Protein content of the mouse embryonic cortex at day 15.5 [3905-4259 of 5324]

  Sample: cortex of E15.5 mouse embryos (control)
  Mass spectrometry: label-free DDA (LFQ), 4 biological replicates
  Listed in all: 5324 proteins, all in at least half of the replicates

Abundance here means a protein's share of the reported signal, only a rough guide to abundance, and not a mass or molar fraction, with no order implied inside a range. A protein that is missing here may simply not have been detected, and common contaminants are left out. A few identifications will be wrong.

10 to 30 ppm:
Aamdc (Mth938 domain-containing protein) [Q8R0P4]; Abcd2 (ATP-binding cassette sub-family D member 2) [Q61285]; Acap3 (Arf-GAP with coiled-coil, ANK repeat and PH domain-containing protein) [A2ADA6]; Afg3l1 (Mitochondrial inner membrane m-AAA protease component AFG3L1) [Q920A7]; Alg5 (Dolichyl-phosphate beta-glucosyltransferase) [Q9DB25]; Als2 (Alsin) [Q920R0]; Ankrd11 (Ankyrin repeat domain-containing protein 11) [E9Q4F7]; Ankrd44 (Serine/threonine-protein phosphatase 6 regulatory ankyrin repeat subunit B) [B2RXR6]; Apob (Apolipoprotein B-100) [E9Q414]; Aptx (Aprataxin) [Q7TQC5]; Arhgap23 (Rho GTPase-activating protein 23) [Q69ZH9]; Arhgap33 (Rho GTPase-activating protein 33) [Q80YF9]; Arid2 (AT-rich interactive domain-containing protein 2) [E9Q7E2]; Arih2 (E3 ubiquitin-protein ligase ARIH2) [Q9Z1K6]; Arl14ep (ARL14 effector protein) [Q8BIX3]; Arl2 (ADP-ribosylation factor-like protein 2) [Q9D0J4]; Armc8 (Armadillo repeat-containing protein 8) [Q9DBR3]; Armcx2 (Armadillo repeat-containing X-linked protein 2) [Q6A058]; Arsa (Arylsulfatase A) [P50428]; Asl (Argininosuccinate lyase) [Q91YI0]; Asph (Aspartyl/asparaginyl beta-hydroxylase) [Q8BSY0]; Atg2b (Autophagy-related protein 2 homolog B) [Q80XK6]; Atl2 (Atlastin-2) [Q6PA06]; Atn1 (Atrophin-1) [O35126]; Atp9a (Probable phospholipid-transporting ATPase IIA) [O70228]; Bach2 (Transcription regulator protein BACH2) [P97303]; Bicd2 (Protein bicaudal D homolog 2) [Q921C5].
Birc2 (Baculoviral IAP repeat-containing protein 2) [Q62210]; Bsdc1 (BSD domain-containing protein 1) [Q80Y55]; Bysl (Bystin) [O54825]; C2cd2l (Phospholipid transfer protein C2CD2L) [Q80X80]; C3 (Complement C3) [P01027]; Camk1d (Calcium/calmodulin-dependent protein kinase type 1D) [Q8BW96]; Cars2 (Probable cysteine--tRNA ligase, mitochondrial) [Q8BYM8]; Cbr4 (3-oxoacyl-[acyl-carrier-protein] reductase) [Q91VT4]; Cbx8 (Chromobox protein homolog 8) [Q9QXV1]; Ccdc85c (Coiled-coil domain-containing protein 85C) [E9Q6B2]; Ccdc88c (Protein Daple) [Q6VGS5]; Ccdc97 (Coiled-coil domain-containing protein 97) [Q9DBT3]; Cdh8 (Cadherin-8) [P97291]; Cdipt (CDP-diacylglycerol--inositol 3-phosphatidyltransferase) [Q8VDP6]; Cdk8/Cdk19 (Cyclin-dependent kinase 8) [Q8R3L8]; Celsr3 (Cadherin EGF LAG seven-pass G-type receptor 3) [Q91ZI0]; Cemip2 (Cell surface hyaluronidase) [Q5FWI3]; Cep97 (Centrosomal protein of 97 kDa) [Q9CZ62]; Cept1 (Choline/ethanolaminephosphotransferase 1) [Q8BGS7]; Cert1 (Ceramide transfer protein) [Q9EQG9]; Chaf1a (Chromatin assembly factor 1 subunit A) [Q9QWF0]; Chrac1 (Chromatin accessibility complex protein 1) [Q9JKP8]; Cks1b (Cyclin-dependent kinases regulatory subunit 1) [P61025]; Clasrp (CLK4-associating serine/arginine rich protein) [Q8CFC7]; Clpb (Mitochondrial disaggregase) [Q60649]; Cmc1 (COX assembly mitochondrial protein homolog) [Q9CPZ8]; Cnot11 (CCR4-NOT transcription complex subunit 11) [Q9CWN7].
Cog4 (Conserved oligomeric Golgi complex subunit 4) [Q8R1U1]; Colgalt1 (Procollagen galactosyltransferase 1) [Q8K297]; Commd1 (COMM domain-containing protein 1) [Q8K4M5]; Cpsf4 (Cleavage and polyadenylation specificity factor subunit 4) [Q8BQZ5]; Cradd (Death domain-containing protein CRADD) [O88843]; Creld1 (Protein disulfide isomerase Creld1) [Q91XD7]; Cript (Cysteine-rich PDZ-binding protein) [O70333]; Cstf2t (Cleavage stimulation factor subunit 2 tau variant) [Q8C7E9]; Cxxc1 (CXXC-type zinc finger protein 1) [Q9CWW7]; Cyb5r4 (Cytochrome b5 reductase 4) [Q3TDX8]; Daam1 (Disheveled-associated activator of morphogenesis 1) [Q8BPM0]; Dach1 (Dachshund homolog 1) [Q9QYB2]; Dcp2 (m7GpppN-mRNA hydrolase) [Q9CYC6]; Ddx47 (Probable ATP-dependent RNA helicase DDX47) [Q9CWX9]; Dffa (DNA fragmentation factor subunit alpha) [O54786]; Dgkz (Diacylglycerol kinase zeta) [Q80UP3]; Dguok (Deoxyguanosine kinase, mitochondrial) [Q9QX60]; Dmd (Dystrophin) [P11531]; Dnajb6 (DnaJ homolog subfamily B member 6) [O54946]; Dnajc13 (DnaJ heat shock protein family (Hsp40) member C13) [G3X922]; Dnal4 (Dynein axonemal light chain 4) [Q9DCM4]; Dock11 (Dedicator of cytokinesis protein 11) [A2AF47]; Dohh (Deoxyhypusine hydroxylase) [Q99LN9]; Dph7 (Diphthine methyltransferase) [Q9CYU6]; Dusp12 (Dual specificity protein phosphatase 12) [Q9D0T2]; Dvl2 (Segment polarity protein dishevelled homolog DVL-2) [Q60838]; Dvl3 (Segment polarity protein dishevelled homolog DVL-3) [Q61062].
Ecd (Protein ecdysoneless homolog) [Q9CS74]; Edem3 (ER degradation-enhancing alpha-mannosidase-like protein 3) [Q2HXL6]; Egln1 (Egl nine homolog 1) [Q91YE3]; Eif2d (Eukaryotic translation initiation factor 2D) [Q61211]; Eif4e2 (Eukaryotic translation initiation factor 4E type 2) [Q8BMB3]; Elovl5 (Very long chain fatty acid elongase 5) [Q8BHI7]; Emc4 (ER membrane protein complex subunit 4) [Q9CZX9]; Epdr1 (Mammalian ependymin-related protein 1) [Q99M71]; Eps15 (Epidermal growth factor receptor substrate 15) [P42567]; Ero1a (ERO1-like protein alpha) [Q8R180]; Fahd2a (Oxaloacetate tautomerase Fahd2a, mitochondrial) [Q3TC72]; Faim (Fas apoptotic inhibitory molecule 1) [Q9WUD8]; Fam117b (Protein FAM117B) [Q3U3E2]; Fam3c (Protein FAM3C) [Q91VU0]; Fam98a (Protein FAM98A) [Q3TJZ6]; Fbxl18 (F-box and leucine-rich repeat protein 18) [E9PYR1]; Fbxo3 (F-box only protein 3) [Q9DC63]; Fcho2 (F-BAR domain only protein 2) [Q3UQN2]; Fgd4 (FYVE, RhoGEF and PH domain-containing protein 4) [Q91ZT5]; Fkbp9 (Peptidyl-prolyl cis-trans isomerase FKBP9) [Q9Z247]; Flnc (Filamin-C) [Q8VHX6]; Fnbp4 (Formin-binding protein 4) [Q6ZQ03]; Foxj3 (Forkhead box protein J3) [Q8BUR3]; Fryl (FRY like transcription coactivator) [F8VQ05]; Gaa (Lysosomal alpha-glucosidase) [P70699]; Gadd45gip1 (Large ribosomal subunit protein mL64) [Q9CR59]; Gan (Gigaxonin) [Q8CA72].
Gba1 (Lysosomal acid glucosylceramidase) [P17439]; Gde1 (Glycerophosphodiester phosphodiesterase 1) [Q9JL56]; Gemin6 (Gem-associated protein 6) [Q9CX53]; Gm10770 [F7D043]; Gnb4 (Guanine nucleotide-binding protein subunit beta-4) [P29387]; Gng12 (Guanine nucleotide-binding protein G(I)/G(S)/G(O) subunit gamma-12) [Q9DAS9]; Gnl3l (Guanine nucleotide-binding protein-like 3-like protein) [Q6PGG6]; Golga4 (Golgin subfamily A member 4) [Q91VW5]; Gpalpp1 (GPALPP motifs-containing protein 1) [Q69ZC8]; Gpatch8 (G patch domain-containing protein 8) [A2A6A1]; Gramd4 (GRAM domain-containing protein 4) [Q8CB44]; Gria2/Gria4 (Glutamate receptor 2) [P23819]; Gtpbp4 (GTP-binding protein 4) [Q99ME9]; Hagh (Hydroxyacylglutathione hydrolase, mitochondrial) [Q99KB8]; Hars2 (Histidine--tRNA ligase, mitochondrial) [Q99KK9]; Hax1 (HCLS1-associated protein X-1) [O35387]; Hdac3 (Histone deacetylase 3) [O88895]; Herc1 (HECT-type E3 ubiquitin transferase) [E9PZP8]; Hs2st1 (Heparan sulfate 2-O-sulfotransferase 1) [Q8R3H7]; Hsd17b8 ((3R)-3-hydroxyacyl-CoA dehydrogenase) [P50171]; Hspbap1 (HSPB1-associated protein 1) [Q8BK58]; Ier3ip1 (Immediate early response 3-interacting protein 1) [Q9CR20]; Ift140 (Intraflagellar transport protein 140 homolog) [E9PY46]; Ift27 (Intraflagellar transport protein 27 homolog) [Q9D0P8]; Ift81 (Intraflagellar transport protein 81 homolog) [O35594]; Ing1 (Inhibitor of growth protein 1) [Q9QXV3]; Ints11 (Integrator complex subunit 11) [Q9CWS4].
Ipo13 (Importin-13) [Q8K0C1]; Irs1 (Insulin receptor substrate 1) [P35569]; Iscu (Iron-sulfur cluster assembly enzyme ISCU) [Q9D7P6]; Isg20l2 (Interferon-stimulated 20 kDa exonuclease-like 2) [Q3U1G5]; Itch (E3 ubiquitin-protein ligase Itchy) [Q8C863]; Itpr1 (Inositol 1,4,5-trisphosphate-gated calcium channel ITPR1) [P11881]; Jam3 (Junctional adhesion molecule C) [Q9D8B7]; Jmjd7 (Bifunctional peptidase and (3S)-lysyl hydroxylase Jmjd7) [P0C872]; Kat8 (Histone acetyltransferase KAT8) [Q9D1P2]; Kctd17 (Potassium channel tetramerisation domain containing 17) [E0CZ97]; Kiaa0513 (Uncharacterized protein KIAA0513) [Q8R0A7]; Kiaa1549 (UPF0606 protein KIAA1549) [Q68FD9]; Kif1b (Kinesin-like protein KIF1B) [Q60575]; Kifc1 (Kinesin-like protein KIFC1) [Q9QWT9]; Kit (Mast/stem cell growth factor receptor Kit) [P05532]; Kti12 (Protein KTI12 homolog) [Q9D1R2]; Lclat1 (Lysocardiolipin acyltransferase 1) [Q3UN02]; Lipe (Hormone-sensitive lipase) [P54310]; Lrrfip1 (Leucine-rich repeat flightless-interacting protein 1) [Q3UZ39]; Lrrfip2 (Leucine-rich repeat flightless-interacting protein 2) [Q91WK0]; Luzp1 (Leucine zipper protein 1) [Q8R4U7]; Macrod1 (ADP-ribose glycohydrolase MACROD1) [Q922B1]; Macrod2 (ADP-ribose glycohydrolase MACROD2) [Q3UYG8]; Magt1 (Dolichyl-diphosphooligosaccharide--protein glycosyltransferase subunit MAGT1) [Q9CQY5]; Map4k3 (Mitogen-activated protein kinase kinase kinase kinase 3) [Q99JP0]; Mapda (N6-Methyl-AMP deaminase) [Q80SY6]; Mark2 (Serine/threonine-protein kinase MARK2) [Q05512].
Mblac1 (Metallo-beta-lactamase domain-containing protein 1) [Q8BWY4]; Mcat (Malonyl-CoA-acyl carrier protein transacylase, mitochondrial) [Q8R3F5]; Mdc1 (Mediator of DNA damage checkpoint protein 1) [Q5PSV9]; Med16 (Mediator of RNA polymerase II transcription subunit 16) [Q6PGF3]; Med19 (Mediator of RNA polymerase II transcription subunit 19) [Q8C1S0]; Med31 (Mediator of RNA polymerase II transcription subunit 31) [Q9CXU1]; Mettl13 (eEF1A lysine and N-terminal methyltransferase) [Q91YR5]; Mex3c (RNA-binding E3 ubiquitin-protein ligase MEX3C) [Q05A36]; Mfn1 (Mitofusin-1) [Q811U4]; Mkln1 (Muskelin) [O89050]; Mlf2 (Myeloid leukemia factor 2) [Q99KX1]; Mob2 (MOB kinase activator 2) [Q8VI63]; Mpg (DNA-3-methyladenine glycosylase) [Q04841]; Mrgbp (MRG/MORF4L-binding protein) [Q9DAT2]; Mrpl1 (Large ribosomal subunit protein uL1m) [Q99N96]; Mrpl17 (Large ribosomal subunit protein bL17m) [Q9D8P4]; Mrpl2 (Large ribosomal subunit protein uL2m) [Q9D773]; Mrpl21 (Large ribosomal subunit protein bL21m) [Q9D1N9]; Mrpl24 (Large ribosomal subunit protein uL24m) [Q9CQ06]; Mrpl47 (Large ribosomal subunit protein uL29m) [Q8K2Y7]; Mrpl58 (Large ribosomal subunit protein mL62) [Q8R035]; Msantd2 (Myb/SANT-like DNA-binding domain-containing protein 2) [Q6NZR2]; Mta3 (Metastasis-associated protein MTA3) [Q924K8]; Mtmr9 (Myotubularin-related protein 9) [Q9Z2D0]; Mtr (Methionine synthase) [A6H5Y3]; Mtres1 (Mitochondrial transcription rescue factor 1) [Q9CQF4]; Mvb12a (Multivesicular body subunit 12A) [Q78HU3].
Mzt2 (Mitotic-spindle organizing protein 2) [Q9CQ25]; Naa11 (N-alpha-acetyltransferase 11) [Q3UX61]; Naa16 (N-alpha-acetyltransferase 16, NatA auxiliary subunit) [Q9DBB4]; Nck1 (SH2/SH3 adapter protein Nck1) [Q99M51]; Ncoa6 (Nuclear receptor coactivator 6) [Q9JL19]; Ncstn (Nicastrin) [P57716]; Ndel1 (Nuclear distribution protein nudE-like 1) [Q9ERR1]; Ndufaf3 (NADH dehydrogenase [ubiquinone] 1 alpha subcomplex assembly factor 3) [Q9JKL4]; Nle1 (Notchless protein homolog 1) [Q8VEJ4]; Nol6 (Nucleolar protein 6) [Q8R5K4]; Nr2c2 (Nuclear receptor subfamily 2 group C member 2) [P49117]; Nudt14 (Uridine diphosphate glucose pyrophosphatase NUDT14) [Q9D142]; Nudt16 (U8 snoRNA-decapping enzyme) [Q6P3D0]; Nudt4 (Diphosphoinositol polyphosphate phosphohydrolase 2) [Q8R2U6]; Numbl (Numb-like protein) [O08919]; Opcml (Opioid binding protein/cell adhesion molecule-like) [Q6DFY2]; Osbpl1a (Oxysterol-binding protein-related protein 1) [Q91XL9]; Ovca2 (Esterase OVCA2) [Q9D7E3]; Pard6g/Pard6b (Partitioning defective 6 homolog gamma) [Q9JK84]; Parg (Poly(ADP-ribose) glycohydrolase) [O88622]; Parva (Alpha-parvin) [Q9EPC1]; Pax6 (Paired box protein Pax-6) [P63015]; Pcdhga4 (Protocadherin gamma-A4) [Q91XY4]; Pcsk1n (ProSAAS) [Q9QXV0]; Pcyt2 (Ethanolamine-phosphate cytidylyltransferase) [Q922E4]; Pdlim4 (PDZ and LIM domain protein 4) [P70271]; Pf4 (Platelet factor 4) [Q9Z126].
Pgm2l1 (Glucose 1,6-bisphosphate synthase) [Q8CAA7]; Phc1 (Polyhomeotic-like protein 1) [Q64028]; Pi4ka (Phosphatidylinositol 4-kinase alpha) [E9Q3L2]; Plod3 (Multifunctional procollagen lysine hydroxylase and glycosyltransferase LH3) [Q9R0E1]; Plppr1 (Phospholipid phosphatase-related protein type 1) [Q8BFZ2]; Pmm1 (Phosphomannomutase 1) [O35621]; Pnpt1 (Polyribonucleotide nucleotidyltransferase 1, mitochondrial) [Q8K1R3]; Pofut2 (GDP-fucose protein O-fucosyltransferase 2) [Q8VHI3]; Polr1c (DNA-directed RNA polymerases I and III subunit RPAC1) [P52432]; Ppip5k2 (Inositol hexakisphosphate and diphosphoinositol-pentakisphosphate kinase 2) [Q6ZQB6]; Ppp2r5b (Serine/threonine-protein phosphatase 2A 56 kDa regulatory subunit beta isoform) [Q6PD28]; Prkca (Protein kinase C alpha type) [P20444]; Prkcd (Protein kinase C delta type) [P28867]; Prmt7 (Protein arginine N-methyltransferase 7) [Q922X9]; Proser1 (Proline and serine-rich protein 1) [Q5PRE5]; Prpf18 (Pre-mRNA-splicing factor 18) [Q8BM39]; Prpf38a (Pre-mRNA-splicing factor 38A) [Q4FK66]; Prpf39 (Pre-mRNA-processing factor 39) [Q8K2Z2]; Prr12 (Proline-rich protein 12) [E9PYL2]; Psen1/Psen2 (Presenilin-1) [P49769]; Ptcd3 (Small ribosomal subunit protein mS39) [Q14C51]; Pts (6-pyruvoyl tetrahydrobiopterin synthase) [Q9R1Z7]; Pygo2 (Pygopus 2) [Q80V76]; Rab11fip2 (Rab11 family-interacting protein 2) [G3XA57]; Rab3gap1 (Rab3 GTPase-activating protein catalytic subunit) [Q80UJ7]; Rabggtb (Geranylgeranyl transferase type-2 subunit beta) [P53612]; Rabl6 (Rab-like protein 6) [Q5U3K5].
Ranbp6 (Ran-binding protein 6) [Q8BIV3]; Raph1 (Ras association (RalGDS/AF-6) and pleckstrin homology domains 1) [F2Z3U3]; Rars2 (Probable arginine--tRNA ligase, mitochondrial) [Q3U186]; Rasal2 (RAS protein activator like 2) [E9PW37]; Rassf2 (Ras association domain-containing protein 2) [Q8BMS9]; Rbm15b (Putative RNA-binding protein 15B) [Q6PHZ5]; Rbm38/Rbm24 (RNA-binding protein 38) [Q62176]; Rdh14 (Retinol dehydrogenase 14) [Q9ERI6]; Rgma (Repulsive guidance molecule A) [Q6PCX7]; Ring1 (E3 ubiquitin-protein ligase RING1) [O35730]; Riok3 (Serine/threonine-protein kinase RIO3) [Q9DBU3]; Rnaset2b/Rnaset2a (Ribonuclease T2-B) [C0HKG6]; Rrp15 (RRP15-like protein) [Q9CYX7]; Rtf2 (Replication termination factor 2) [Q99K95]; Rtn4rl2 (Reticulon-4 receptor-like 2) [Q7M6Z0]; Rufy1 (RUN and FYVE domain-containing protein 1) [Q8BIJ7]; Sacs (Sacsin) [Q9JLC8]; Samd14 (Sterile alpha motif domain-containing protein 14) [Q8K070]; Scaper (S phase cyclin A-associated protein in the ER) [F8VQ70]; Scpep1 (Retinoid-inducible serine carboxypeptidase) [Q920A5]; Sdf2 (Stromal cell-derived factor 2) [Q9DCT5]; Serpina1c/Serpina1a (Alpha-1-antitrypsin 1-3) [Q00896]; Skic3 (Superkiller complex protein 3) [F8VPK0]; Slc4a7 (Sodium bicarbonate cotransporter 3) [Q8BTY2]; Slc7a6os (Probable RNA polymerase II nuclear localization protein SLC7A6OS) [Q7TPE5]; Smarcal1 (SWI/SNF-related matrix-associated actin-dependent regulator of chromatin subfamily A-like protein 1) [Q8BJL0]; Smc1b (Structural maintenance of chromosomes protein 1B) [Q920F6].
Smug1 (Single-strand selective monofunctional uracil DNA glycosylase) [Q6P5C5]; Snrnp27 (U4/U6.U5 small nuclear ribonucleoprotein 27 kDa protein) [Q8K194]; Snx18 (Sorting nexin-18) [Q91ZR2]; Sos1 (Son of sevenless homolog 1) [Q62245]; Sowahc (Ankyrin repeat domain-containing protein SOWAHC) [Q8C0J6]; Sox9 (Transcription factor SOX-9) [Q04887]; Spc25 (Kinetochore protein Spc25) [Q3UA16]; Spen (Msx2-interacting protein) [Q62504]; Ss18 (Protein SSXT) [Q62280]; Stn1 (CST complex subunit STN1) [Q8K2X3]; Sumf2 (Inactive C-alpha-formylglycine-generating enzyme 2) [Q8BPG6]; Surf1 (Surfeit locus protein 1) [P09925]; Tbcel (Tubulin-specific chaperone cofactor E-like protein) [Q8C5W3]; Tbpl1 (TATA box-binding protein-like 1) [P62340]; Tbrg4 (FAST kinase domain-containing protein 4) [Q91YM4]; Tcf25 (Ribosome quality control complex subunit TCF25) [Q8R3L2]; Tdp2 (Tyrosyl-DNA phosphodiesterase 2) [Q9JJX7]; Tecpr1 (Tectonin beta-propeller repeat-containing protein 1) [Q80VP0]; Tecpr2 (Tectonin beta-propeller repeat containing 2) [Q3UH45]; Tenm3 (Teneurin-3) [Q9WTS6]; Tfcp2 (Alpha-globin transcription factor CP2) [Q9ERA0]; Tfip11 (Tuftelin-interacting protein 11) [Q9ERA6]; Tgoln1/Tgoln2 (Trans-Golgi network integral membrane protein 1) [Q62313]; Thap11 (THAP domain-containing protein 11) [Q9JJD0]; Thnsl1 (Threonine synthase-like 1) [Q8BH55]; Tmed1 (Transmembrane emp24 domain-containing protein 1) [Q3V009]; Tmem214 (Transmembrane protein 214) [Q8BM55].
Tmem41b (Transmembrane protein 41B) [Q8K1A5]; Tmsb15b1 (Thymosin beta) [A2AF33]; Tnc (Tenascin) [Q80YX1]; Toe1 (Target of EGR1 protein 1) [Q9D2E2]; Tor2a (Torsin-2A) [Q8R1J9]; Tox4 (TOX high mobility group box family member 4) [Q8BU11]; Tpmt (Thiopurine S-methyltransferase) [O55060]; Trim32 (E3 ubiquitin-protein ligase TRIM32) [Q8CH72]; Trim46 (Tripartite motif-containing protein 46) [Q7TNM2]; Triobp (TRIO and F-actin-binding protein) [Q99KW3]; Trip11 (Thyroid hormone receptor interactor 11) [E9Q512]; Trmt10c (tRNA methyltransferase 10 homolog C) [Q3UFY8]; Tspan6 (Tetraspanin-6) [O70401]; Ttc4 (Tetratricopeptide repeat protein 4) [Q8R3H9]; Tubgcp4 (Gamma-tubulin complex component 4) [Q9D4F8]; Tusc3 (Dolichyl-diphosphooligosaccharide--protein glycosyltransferase subunit TUSC3) [Q8BTV1]; Uap1 (UDP-N-acetylhexosamine pyrophosphorylase) [Q91YN5]; Ubap1 (Ubiquitin-associated protein 1) [Q8BH48]; Ube2c (Ubiquitin-conjugating enzyme E2 C) [Q9D1C1]; Ube2e1 (Ubiquitin-conjugating enzyme E2 E1) [P52482]; Ube2e2/Ube2e3 (Ubiquitin-conjugating enzyme E2 E2) [Q91W82]; Ube2ql1 (Ubiquitin-conjugating enzyme E2Q-like protein 1) [E9QMD2]; Ubr1 (E3 ubiquitin-protein ligase UBR1) [O70481]; Ubr2 (E3 ubiquitin-protein ligase UBR2) [Q6WKZ8]; Uckl1 (Uridine-cytidine kinase-like 1) [Q91YL3]; Ufsp2 (Ufm1-specific protease 2) [Q99K23]; Unc45a (Protein unc-45 homolog A) [Q99KD5].
Uqcc1 (Ubiquinol-cytochrome c reductase complex assembly factor 1) [Q9CWU6]; Usp3 (Ubiquitin carboxyl-terminal hydrolase 3) [Q91W36]; Usp30 (Ubiquitin carboxyl-terminal hydrolase 30) [Q3UN04]; Usp38 (Ubiquitin carboxyl-terminal hydrolase 38) [Q8BW70]; Vamp3 (Vesicle-associated membrane protein 3) [P63024]; Vamp7 (Vesicle-associated membrane protein 7) [P70280]; Vat1l (Synaptic vesicle membrane protein VAT-1 homolog-like) [Q80TB8]; Vgll4 (Transcription cofactor vestigial-like protein 4) [Q80V24]; Vps13c (Intermembrane lipid transfer protein VPS13C) [Q8BX70]; Vps33a (Vacuolar protein sorting-associated protein 33A) [Q9D2N9]; Vps41 (Vacuolar protein sorting-associated protein 41 homolog) [Q5KU39]; Vps72 (Vacuolar protein sorting-associated protein 72 homolog) [Q62481]; Vti1a (Vesicle transport through interaction with t-SNAREs homolog 1A) [O89116]; Wasf2 (Actin-binding protein WASF2) [Q8BH43]; Washc4 (WASH complex subunit 4) [Q3UMB9]; Wbp4 (WW domain-binding protein 4) [Q61048]; Wdr12 (Ribosome biogenesis protein WDR12) [Q9JJA4]; Wdr33 (pre-mRNA 3' end processing protein WDR33) [Q8K4P0]; Wdr45b (WD repeat domain phosphoinositide-interacting protein 3) [Q9CR39]; Wdr70 (WD repeat-containing protein 70) [Q3TWF6]; Xpr1 (Solute carrier family 53 member 1) [Q9Z0U0]; Yes1 (Tyrosine-protein kinase Yes) [Q04736]; Zc3h11a (Zinc finger CCCH domain-containing protein 11A) [Q6NZF1]; Zeb1 (Zinc finger E-box-binding homeobox 1) [Q64318]; Zer1 (Protein zer-1 homolog) [Q80ZJ6]; Zfand5 (AN1-type zinc finger protein 5) [O88878]; Znf326 (DBIRD complex subunit ZNF326) [O88291].
Znf48 (Zinc finger protein 48) [Q3US17]; Znf668 (Zinc finger protein 668) [Q8K2R5]; Znf771 (Zinc finger protein 771) [Q8BJ90]; Znf787 (Zinc finger protein 787) [Q8BIF9].